**Plasmodium falciparum PF3D7_1320900 RNA-binding protein, putative**

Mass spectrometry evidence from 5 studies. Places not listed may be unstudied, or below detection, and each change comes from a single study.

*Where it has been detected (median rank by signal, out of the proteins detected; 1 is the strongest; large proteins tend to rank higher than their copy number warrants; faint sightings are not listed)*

• cultured cells; #1300 of 3800 (2 studies, 610 to 2000)
• stage V gametocytes; #1100 of 2300 (1 study)
• asexual blood stage (Plasmodium falciparum with Homo sapiens); #1700 of 5900 (1 study)
• cultured cells (Plasmodium falciparum with Homo sapiens); #1500 of 2500 (1 study)
• gametocytes; #2700 of 4300 (1 study)

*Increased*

• asexual blood-stage Plasmodium falciparum 3D7 RBX1-HA DiCre parasites | rapamycin-induced RBX1 knockout vs DMSO, harvested at 44 h | 1.6-fold (n=5)